# Pseudomonas aeruginosa oadA – Putative transcarboxylase subunit

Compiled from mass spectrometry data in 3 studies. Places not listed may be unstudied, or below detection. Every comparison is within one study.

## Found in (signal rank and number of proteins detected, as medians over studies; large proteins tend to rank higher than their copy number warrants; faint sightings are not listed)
pellicle biofilm; rank 880 of 1800 (1 study)

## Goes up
SsoPox W263I lactonase vs inactive SsoPox 5A8 — Pseudomonas aeruginosa PA14 cultures — 3x (n=4)
GcL lactonase vs inactive SsoPox 5A8 — Pseudomonas aeruginosa PA14 cultures — 3.6x (n=4)
SsoPox W263I plus GcL lactonases vs inactive SsoPox 5A8 — Pseudomonas aeruginosa PA14 cultures — 3.4x (n=4)
transition to carbon starvation (immediately after switch) vs 48 h nitrogen starvation — Pseudomonas aeruginosa UCBPP-PA14 cells in MOPS minimal medium — 2x (n=4)
24 h carbon starvation (after nitrogen starvation) vs 48 h nitrogen starvation — Pseudomonas aeruginosa UCBPP-PA14 cells in MOPS minimal medium — 2.6x (n=4)
nutrient-replete growth vs 48 h nitrogen starvation — Pseudomonas aeruginosa UCBPP-PA14 cells in MOPS minimal medium — 2.4x (n=4)